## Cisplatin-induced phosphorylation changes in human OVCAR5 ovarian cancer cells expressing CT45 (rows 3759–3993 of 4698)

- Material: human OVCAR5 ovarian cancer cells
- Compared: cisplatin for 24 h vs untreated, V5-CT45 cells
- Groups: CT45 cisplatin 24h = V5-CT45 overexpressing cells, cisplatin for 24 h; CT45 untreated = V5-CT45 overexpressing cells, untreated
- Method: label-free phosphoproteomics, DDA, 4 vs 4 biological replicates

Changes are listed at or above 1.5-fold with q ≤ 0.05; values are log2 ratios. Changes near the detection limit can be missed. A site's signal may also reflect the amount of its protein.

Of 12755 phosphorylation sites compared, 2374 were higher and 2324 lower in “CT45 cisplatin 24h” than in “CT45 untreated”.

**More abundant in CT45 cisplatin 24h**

| gene name | site | accession | description | log2 ratio |
| --- | --- | --- | --- | --- |
| OXR1 | S202 | Q8N573 | Oxidation resistance protein 1 | +0.9 |
| MLLT6 | S378 | P55198 | Protein AF-17 | +0.9 |
| HNRNPA1 | S365 | P09651 | Heterogeneous nuclear ribonucleoprotein A1 | +0.9 |
| TAF1 | S1176 | P21675 | Transcription initiation factor TFIID subunit 1 | +0.9 |
| ZNF280C | S227 | Q8ND82 | Zinc finger protein 280C | +0.9 |
| HNRNPUL1 | S194 | Q9BUJ2 | Heterogeneous nuclear ribonucleoprotein U-like protein 1 | +0.9 |
| CHD7 | S2961 | Q9P2D1 | Chromodomain-helicase-DNA-binding protein 7 | +0.9 |
| EPS8 | T620 | Q12929 | Epidermal growth factor receptor kinase substrate 8 | +0.9 |
| SRSF10 | S133 | O75494 | Serine/arginine-rich splicing factor 10 | +0.9 |
| EPB41L1 | S678 | Q9H4G0 | Band 4.1-like protein 1 | +0.9 |
| FNBP4 | S435 | Q8N3X1 | Formin-binding protein 4 | +0.9 |
| GCFC2 | T97 | P16383 | Intron Large complex component GCFC2 | +0.9 |
| FARP1 | S418 | Q9Y4F1 | FERM, ARHGEF and pleckstrin domain-containing protein 1 | +0.9 |
| MAP3K1 | S1018 | Q13233 | Mitogen-activated protein kinase kinase kinase 1 | +0.9 |
| BRPF3 | S17 | Q9ULD4 | Bromodomain and PHD finger-containing protein 3 | +0.9 |
| DTD1 | S197 | Q8TEA8 | D-aminoacyl-tRNA deacylase 1 | +0.9 |
| WIPF3 | S330 | A6NGB9 | WAS/WASL-interacting protein family member 3 | +0.9 |
| TOP2A | S1247 | P11388 | DNA topoisomerase 2-alpha | +0.9 |
| NCOA7 | S208 | Q8NI08 | Nuclear receptor coactivator 7 | +0.9 |
| IWS1 | S315 | Q96ST2 | Protein IWS1 homolog | +0.9 |
| TAF6 | T660 | P49848 | Transcription initiation factor TFIID subunit 6 | +0.9 |
| PALM2AKAP2 | S624 | Q9Y2D5 | PALM2-AKAP2 fusion protein | +0.9 |
| ARNT | S77 | P27540 | Aryl hydrocarbon receptor nuclear translocator | +0.9 |
| SRRM1 | S740 | Q8IYB3 | Serine/arginine repetitive matrix protein 1 | +0.9 |
| RBM15 | S125 | Q96T37 | RNA-binding protein 15 | +0.9 |
| TBC1D17 | S604 | Q9HA65 | TBC1 domain family member 17 | +0.9 |
| ZC3HAV1 | S275 | Q7Z2W4 | Zinc finger CCCH-type antiviral protein 1 | +0.9 |
| CHTF18 | S865 | Q8WVB6 | Chromosome transmission fidelity protein 18 homolog | +0.9 |
| PRP4K | S431 | Q13523 | Serine/threonine-protein kinase PRP4 homolog | +0.9 |
| TP53BP1 | S1094 | Q12888 | TP53-binding protein 1 | +0.9 |
| TBC1D4 | S597 | O60343 | TBC1 domain family member 4 | +0.9 |
| RIN1 | S337 | Q13671 | Ras and Rab interactor 1 | +0.9 |
| SRRM2 | S1382 | Q9UQ35 | Serine/arginine repetitive matrix protein 2 | +0.9 |
| CHD8 | S2071 | Q9HCK8 | Chromodomain-helicase-DNA-binding protein 8 | +0.9 |
| SAFB2/SAFB | S343 | Q14151 | Scaffold attachment factor B2 | +0.9 |
| RNF213 | S1258 | Q63HN8 | E3 ubiquitin-protein ligase RNF213 | +0.9 |
| POLA1 | S190 | P09884 | DNA polymerase alpha catalytic subunit | +0.9 |
| RAD51AP1 | S19 | Q96B01 | RAD51-associated protein 1 | +0.9 |
| HIRIP3 | S370 | Q9BW71 | HIRA-interacting protein 3 | +0.9 |
| IWS1 | S313 | Q96ST2 | Protein IWS1 homolog | +0.9 |
| ZMYND8 | S486 | Q9ULU4 | MYND-type zinc finger-containing chromatin reader ZMYND8 | +0.9 |
| SBF1 | S1229 | O95248 | Myotubularin-related protein 5 | +0.9 |
| TMF1 | S338 | P82094 | TATA element modulatory factor | +0.9 |
| CLINT1 | S299 | Q14677 | Clathrin interactor 1 | +0.9 |
| POLR1A | T357 | O95602 | DNA-directed RNA polymerase I subunit RPA1 | +0.9 |
| PKN1 | S559 | Q16512 | Serine/threonine-protein kinase N1 | +0.9 |
| USP16 | S415 | Q9Y5T5 | Ubiquitin carboxyl-terminal hydrolase 16 | +0.9 |
| RPS6KC1 | S423 and/or S427 | Q96S38 | Ribosomal protein S6 kinase delta-1 | +0.9 |
| RPS6 | S240 | P62753 | Small ribosomal subunit protein eS6 | +0.9 |
| KCTD1 | S9 | Q719H9 | BTB/POZ domain-containing protein KCTD1 | +0.9 |
| CHD4 | S1570 | Q14839 | Chromodomain-helicase-DNA-binding protein 4 | +0.9 |
| ITGB4 | S1483 | P16144 | Integrin beta-4 | +0.9 |
| SCEL | S347 | O95171 | Sciellin | +0.9 |
| EMSY | T207 | Q7Z589 | BRCA2-interacting transcriptional repressor EMSY | +0.9 |
| ITPRID2 | S1131 | P28290 | Protein ITPRID2 | +0.9 |
| DCAF5 | S632 | Q96JK2 | DDB1- and CUL4-associated factor 5 | +0.9 |
| NHS | S415 | Q6T4R5 | Actin remodeling regulator NHS | +0.9 |
| RPS6 | S236 | P62753 | Small ribosomal subunit protein eS6 | +0.9 |
| LUC7L3 | S425 | O95232 | Luc7-like protein 3 | +0.9 |
| RIF1 | S1974 | Q5UIP0 | Telomere-associated protein RIF1 | +0.9 |
| PRRC2B | S1139 | Q5JSZ5 | Protein PRRC2B | +0.9 |
| TPR | S1462 | P12270 | Nucleoprotein TPR | +0.9 |
| TCF7L2 | S179 | Q9NQB0 | Transcription factor 7-like 2 | +0.9 |
| PLEKHA7 | S907 | Q6IQ23 | Pleckstrin homology domain-containing family A member 7 | +0.9 |
| PRRC2B | S1132 | Q5JSZ5 | Protein PRRC2B | +0.9 |
| ERCC4 | S521 | Q92889 | DNA repair endonuclease XPF | +0.9 |
| ATG16L1 | S255 | Q676U5 | Autophagy-related protein 16-1 | +0.9 |
| KLHDC4 | S413 | Q8TBB5 | Kelch domain-containing protein 4 | +0.9 |
| NCOR2 | S152 | Q9Y618 | Nuclear receptor corepressor 2 | +0.9 |
| IWS1 | S398 | Q96ST2 | Protein IWS1 homolog | +0.9 |
| JPT1 | S71 | Q9UK76 | Jupiter microtubule associated homolog 1 | +0.9 |
| CCDC86 | S80 | Q9H6F5 | Coiled-coil domain-containing protein 86 | +0.9 |
| BRCA1 | S114 | P38398 | Breast cancer type 1 susceptibility protein | +0.9 |
| LEMD2 | S501 | Q8NC56 | LEM domain-containing protein 2 | +0.9 |
| VRK3 | S83 | Q8IV63 | Serine/threonine-protein kinase VRK3 | +0.9 |
| TNKS1BP1 | S672 | Q9C0C2 | 182 kDa tankyrase-1-binding protein | +0.9 |
| MADD | S818 | Q8WXG6 | MAP kinase-activating death domain protein | +0.9 |
| STX7 | S129 | O15400 | Syntaxin-7 | +0.9 |
| NBN | S343 | O60934 | Nibrin | +0.9 |
| KANK2 | T176 | Q63ZY3 | KN motif and ankyrin repeat domain-containing protein 2 | +0.9 |
| GCFC2 | S96 | P16383 | Intron Large complex component GCFC2 | +0.9 |
| SLC16A1 | S467 | P53985 | Monocarboxylate transporter 1 | +0.9 |
| ZNF609 | S470 | O15014 | Zinc finger protein 609 | +0.9 |
| AFDN | T1330 | P55196 | Afadin | +0.9 |
| ANAPC1 | S362 | Q9H1A4 | Anaphase-promoting complex subunit 1 | +0.9 |
| PBRM1 | S1453 | Q86U86 | Protein polybromo-1 | +0.9 |
| MSL1 | S66 | Q68DK7 | Male-specific lethal 1 homolog | +0.9 |
| TOP2A | S1106 | P11388 | DNA topoisomerase 2-alpha | +0.9 |
| RAI1 | S1352 | Q7Z5J4 | Retinoic acid-induced protein 1 | +0.9 |
| TRAF7 | S61 | Q6Q0C0 | E3 ubiquitin-protein ligase TRAF7 | +0.9 |
| PTPN2 | S298 | P17706 | Tyrosine-protein phosphatase non-receptor type 2 | +0.9 |
| ARHGEF11 | S251 and/or T254 | O15085 | Rho guanine nucleotide exchange factor 11 | +0.9 |
| TBC1D4 | S757 | O60343 | TBC1 domain family member 4 | +0.9 |
| RBM26 | S127 | Q5T8P6 | RNA-binding protein 26 | +0.9 |
| CGN | S140 | Q9P2M7 | Cingulin | +0.9 |
| RANBP10 | S365 | Q6VN20 | Ran-binding protein 10 | +0.9 |
| UBR5 | S1990 | O95071 | E3 ubiquitin-protein ligase UBR5 | +0.9 |
| EHMT2 | S413 | Q96KQ7 | Histone-lysine N-methyltransferase EHMT2 | +0.9 |
| IWS1 | S209 and/or S211 | Q96ST2 | Protein IWS1 homolog | +0.9 |
| NCOR1 | S1977 | O75376 | Nuclear receptor corepressor 1 | +0.9 |
| NDC1 | S471 | Q9BTX1 | Nucleoporin NDC1 | +0.9 |
| PRAG1 | S740 | Q86YV5 | Inactive tyrosine-protein kinase PRAG1 | +0.9 |
| CHAMP1 | S651 | Q96JM3 | Chromosome alignment-maintaining phosphoprotein 1 | +0.9 |
| CENPC | S709 | Q03188 | Centromere protein C | +0.9 |
| ZC3H4 | S1108 | Q9UPT8 | Zinc finger CCCH domain-containing protein 4 | +0.9 |
| RAI14 | T297 | Q9P0K7 | Ankycorbin | +0.9 |
| ERBIN | S841 | Q96RT1 | Erbin | +0.9 |
| BOD1L1 | S484 | Q8NFC6 | Biorientation of chromosomes in cell division protein 1-like 1 | +0.9 |
| DDHD1 | S723 and/or S727 | Q8NEL9 | Phospholipase DDHD1 | +0.9 |
| PLEKHG5 | S851 and/or S855 | O94827 | Pleckstrin homology domain-containing family G member 5 | +0.9 |
| ARHGEF1 | S10 | Q92888 | Rho guanine nucleotide exchange factor 1 | +0.9 |
| SEC14L1 | S578 | Q92503 | SEC14-like protein 1 | +0.9 |
| SSH1 | S940 | Q8WYL5 | Protein phosphatase Slingshot homolog 1 | +0.9 |
| MARK2 | S576 | Q7KZI7 | Serine/threonine-protein kinase MARK2 | +0.9 |
| NAA10 | S186 | P41227 | N-alpha-acetyltransferase 10 | +0.9 |
| GLE1 | S88 | Q53GS7 | mRNA export factor GLE1 | +0.9 |
| NCAPD2 | S1330 | Q15021 | Condensin complex subunit 1 | +0.9 |

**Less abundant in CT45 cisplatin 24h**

| gene | residue | accession | name | log2 ratio |
| --- | --- | --- | --- | --- |
| SARG | S185 | Q9BW04 | Specifically androgen-regulated gene protein | -0.9 |
| ZYX | S344 | Q15942 | Zyxin | -0.9 |
| AHNAK | S177 | Q09666 | Neuroblast differentiation-associated protein AHNAK | -0.9 |
| TAOK1 | S445 | Q7L7X3 | Serine/threonine-protein kinase TAO1 | -0.9 |
| ARHGEF16 | S174 | Q5VV41 | Rho guanine nucleotide exchange factor 16 | -0.9 |
| TADA3 | S298 | O75528 | Transcriptional adapter 3 | -0.9 |
| CCDC86 | S18 | Q9H6F5 | Coiled-coil domain-containing protein 86 | -0.9 |
| RIOK2 | S337 | Q9BVS4 | Serine/threonine-protein kinase RIO2 | -0.9 |
| FNDC3B | S208 | Q53EP0 | Fibronectin type III domain-containing protein 3B | -0.9 |
| BAZ2A | S1397 | Q9UIF9 | Bromodomain adjacent to zinc finger domain protein 2A | -0.9 |
| ADD1 | S358 | P35611 | Alpha-adducin | -0.9 |
| SNTB2 | S110 | Q13425 | Beta-2-syntrophin | -0.9 |
| HSPA4 | S546 | P34932 | Heat shock 70 kDa protein 4 | -0.9 |
| SRSF8 | S2 | Q9BRL6 | Serine/arginine-rich splicing factor 8 | -0.9 |
| DDX39A | T171 | O00148 | ATP-dependent RNA helicase DDX39A | -0.9 |
| IGF2R | S2484 | P11717 | Cation-independent mannose-6-phosphate receptor | -0.9 |
| MARCKS | S83 | P29966 | Myristoylated alanine-rich C-kinase substrate | -0.9 |
| A0A096LNZ0 | S331 | A0A096LNZ0 | AP2-associated protein kinase 1 | -0.9 |
| SIPA1L1 | S1734 | O43166 | Signal-induced proliferation-associated 1-like protein 1 | -0.9 |
| PPP1R13B | S671 | Q96KQ4 | Apoptosis-stimulating of p53 protein 1 | -0.9 |
| CDC42EP1 | S101 | Q00587 | Cdc42 effector protein 1 | -0.9 |
| YTHDC1 | S308 | Q96MU7 | YTH domain-containing protein 1 | -0.9 |
| USP14 | S143 | P54578 | Ubiquitin carboxyl-terminal hydrolase 14 | -0.9 |
| PLEKHA5 | S607 | Q9HAU0 | Pleckstrin homology domain-containing family A member 5 | -0.9 |
| HNRNPA2B1 | S212 | P22626 | Heterogeneous nuclear ribonucleoproteins A2/B1 | -0.9 |
| TNKS1BP1 | S920 | Q9C0C2 | 182 kDa tankyrase-1-binding protein | -0.9 |
| BCAR1 | S694 | P56945 | Breast cancer anti-estrogen resistance protein 1 | -0.9 |
| RC3H2 | S982 | Q9HBD1 | Roquin-2 | -0.9 |
| RC3H2 | S983 | Q9HBD1 | Roquin-2 | -0.9 |
| TASOR2 | S2009 | Q5VWN6 | Protein TASOR 2 | -0.9 |
| PARVA | S28 | Q9NVD7 | Alpha-parvin | -0.9 |
| PEX19 | S147 | P40855 | Peroxisomal biogenesis factor 19 | -0.9 |
| DYNC1LI1 | S421 | Q9Y6G9 | Cytoplasmic dynein 1 light intermediate chain 1 | -0.9 |
| MST1R | S1056 | Q04912 | Macrophage-stimulating protein receptor | -0.9 |
| RPL30 | S10 | P62888 | Large ribosomal subunit protein eL30 | -0.9 |
| PHAX | T296 | Q9H814 | Phosphorylated adapter RNA export protein | -0.9 |
| RBMX | S88 | P38159 | RNA-binding motif protein, X chromosome | -0.9 |
| CCNL2 | S369 | Q96S94 | Cyclin-L2 | -0.9 |
| PARG | S291 | Q86W56 | Poly(ADP-ribose) glycohydrolase | -0.9 |
| ELAVL1 | S202 | Q15717 | ELAV-like protein 1 | -0.9 |
| RAB11FIP5 | S538 | Q9BXF6 | Rab11 family-interacting protein 5 | -0.9 |
| JMY | S713 | Q8N9B5 | Junction-mediating and -regulatory protein | -0.9 |
| RPLP0 | S304 | P05388 | Large ribosomal subunit protein uL10 | -0.9 |
| FAM83F | S4 | Q8NEG4 | Protein FAM83F | -0.9 |
| XPC | S94 | Q01831 | DNA repair protein complementing XP-C cells | -0.9 |
| CTNND1 | S857 | O60716 | Catenin delta-1 | -0.9 |
| FBN2 | S2810 and/or S2814 | P35556 | Fibrillin-2 | -0.9 |
| PTPN1 | S352 | P18031 | Tyrosine-protein phosphatase non-receptor type 1 | -0.9 |
| FMNL3 | S174 | Q8IVF7 | Formin-like protein 3 | -0.9 |
| ARHGEF17 | S735 | Q96PE2 | Rho guanine nucleotide exchange factor 17 | -0.9 |
| AMPD2 | S136 | Q01433 | AMP deaminase 2 | -0.9 |
| TEX2 | S295 | Q8IWB9 | Testis-expressed protein 2 | -0.9 |
| TSC2 | S1346 | P49815 | Tuberin | -0.9 |
| TCOF1 | S1257 | Q13428 | Treacle protein | -0.9 |
| SRRM2 | S333 | Q9UQ35 | Serine/arginine repetitive matrix protein 2 | -0.9 |
| NUMA1 | S271 | Q14980 | Nuclear mitotic apparatus protein 1 | -0.9 |
| USP24 | S1943 | Q9UPU5 | Ubiquitin carboxyl-terminal hydrolase 24 | -0.9 |
| KANK1 | S325 | Q14678 | KN motif and ankyrin repeat domain-containing protein 1 | -0.9 |
| ACLY | S481 | P53396 | ATP-citrate synthase | -0.9 |
| DHX29 | S200 | Q7Z478 | ATP-dependent RNA helicase DHX29 | -0.9 |
| SAC3D1 | S402 | A6NKF1 | SAC3 domain-containing protein 1 | -0.9 |
| SMCHD1 | S1697 | A6NHR9 | Structural maintenance of chromosomes flexible hinge domain-containing protein 1 | -0.9 |
| ABCC1 | S919 | P33527 | Multidrug resistance-associated protein 1 | -0.9 |
| ASAP2 | S701 | O43150 | Arf-GAP with SH3 domain, ANK repeat and PH domain-containing protein 2 | -0.9 |
| CASZ1 | S1758 | Q86V15 | Zinc finger protein castor homolog 1 | -0.9 |
| SYVN1 | S613 | Q86TM6 | E3 ubiquitin-protein ligase synoviolin | -0.9 |
| THRAP3 | S535 | Q9Y2W1 | Thyroid hormone receptor-associated protein 3 | -0.9 |
| RBM15B | S609 | Q8NDT2 | Putative RNA-binding protein 15B | -0.9 |
| UBL7 | S230 | Q96S82 | Ubiquitin-like protein 7 | -0.9 |
| SLTM | S344 | Q9NWH9 | SAFB-like transcription modulator | -0.9 |
| NOB1 | S201 | Q9ULX3 | RNA-binding protein NOB1 | -0.9 |
| GMPS | S332 | P49915 | GMP synthase [glutamine-hydrolyzing] | -0.9 |
| CCDC137 | S19 | Q6PK04 | Coiled-coil domain-containing protein 137 | -0.9 |
| AKAP10 | S52 | O43572 | A-kinase anchor protein 10, mitochondrial | -0.9 |
| EHBP1 | S759 | Q8NDI1 | EH domain-binding protein 1 | -0.9 |
| TP53BP1 | S1362 | Q12888 | TP53-binding protein 1 | -0.9 |
| DOCK5 | S1834 | Q9H7D0 | Dedicator of cytokinesis protein 5 | -0.9 |
| ALDOA | S36 | P04075 | Fructose-bisphosphate aldolase A | -0.9 |
| DTX2 | S236 | Q86UW9 | Probable E3 ubiquitin-protein ligase DTX2 | -0.9 |
| DCP1B | S275 | Q8IZD4 | mRNA-decapping enzyme 1B | -0.9 |
| RIN1 | S351 | Q13671 | Ras and Rab interactor 1 | -0.9 |
| SNW1 | S14 | Q13573 | SNW domain-containing protein 1 | -0.9 |
| DNAJC21 | S423 | Q5F1R6 | DnaJ homolog subfamily C member 21 | -0.9 |
| CRYBG1 | S864 | Q9Y4K1 | Beta/gamma crystallin domain-containing protein 1 | -0.9 |
| COG7 | S506 | P83436 | Conserved oligomeric Golgi complex subunit 7 | -0.9 |
| AHNAK | S3054 | Q09666 | Neuroblast differentiation-associated protein AHNAK | -0.9 |
| FAM110C | S241 | Q1W6H9 | Protein FAM110C | -0.9 |
| C2CD2 | S511 | Q9Y426 | C2 domain-containing protein 2 | -0.9 |
| MTMR2 | S58 | Q13614 | Phosphatidylinositol-3,5-bisphosphate 3-phosphatase MTMR2 | -0.9 |
| ANXA1 | S37 | P04083 | Annexin A1 | -0.9 |
| DBN1 | S142 | Q16643 | Drebrin | -0.9 |
| DNAJC21 | S283 | Q5F1R6 | DnaJ homolog subfamily C member 21 | -0.9 |
| AHNAK | S5731 | Q09666 | Neuroblast differentiation-associated protein AHNAK | -0.9 |
| CPAP | S759 | Q9HC77 | Centrosomal P4.1-associated protein | -0.9 |
| IMUP | S29 | Q9GZP8 | Immortalization up-regulated protein | -0.9 |
| BEND4 | S194 | Q6ZU67 | BEN domain-containing protein 4 | -0.9 |
| PHRF1 | S1229 | Q9P1Y6 | PHD and RING finger domain-containing protein 1 | -0.9 |
| ZNF614 | S92 | Q8N883 | Zinc finger protein 614 | -0.9 |
| RAPGEF1 | S311 | Q13905 | Rap guanine nucleotide exchange factor 1 | -0.9 |
| IL10RB | S261 | Q08334 | Interleukin-10 receptor subunit beta | -0.9 |
| ARHGAP5 | S590 | Q13017 | Rho GTPase-activating protein 5 | -0.9 |
| HNRNPL | S589 | P14866 | Heterogeneous nuclear ribonucleoprotein L | -0.9 |
| MIEF1 | S94 | Q9NQG6 | Mitochondrial dynamics protein MIEF1 | -0.9 |
| EIF4G3 | S230 | O43432 | Eukaryotic translation initiation factor 4 gamma 3 | -0.9 |
| RPRD1B | S134 | Q9NQG5 | Regulation of nuclear pre-mRNA domain-containing protein 1B | -0.9 |
| RAVER1 | T463 | Q8IY67 | Ribonucleoprotein PTB-binding 1 | -0.9 |
| SKI | S432 | P12755 | Ski oncogene | -0.9 |
| BAIAP2 | S336 | Q9UQB8 | BAR/IMD domain-containing adapter protein 2 | -0.9 |
| KCTD12 | S187 | Q96CX2 | BTB/POZ domain-containing protein KCTD12 | -0.9 |
| ERCC6L | S1069 | Q2NKX8 | DNA excision repair protein ERCC-6-like | -0.9 |
| RABGEF1 | S132 | Q9UJ41 | Rab5 GDP/GTP exchange factor | -0.9 |
| MEX3C | S229 | Q5U5Q3 | RNA-binding E3 ubiquitin-protein ligase MEX3C | -0.9 |
| NAF1 | S315 | Q96HR8 | H/ACA ribonucleoprotein complex non-core subunit NAF1 | -0.9 |
| NOTCH2 | S2081 | Q04721 | Neurogenic locus notch homolog protein 2 | -0.9 |
| PLEC | S149 | Q15149 | Plectin | -0.9 |
| PIP5K1A | S68 | Q99755 | Phosphatidylinositol 4-phosphate 5-kinase type-1 alpha | -0.9 |
| SUCO | S1081 | Q9UBS9 | SUN domain-containing ossification factor | -0.9 |
| NOP2 | S812 | P46087 | 28S rRNA (cytosine(4447)-C(5))-methyltransferase | -0.9 |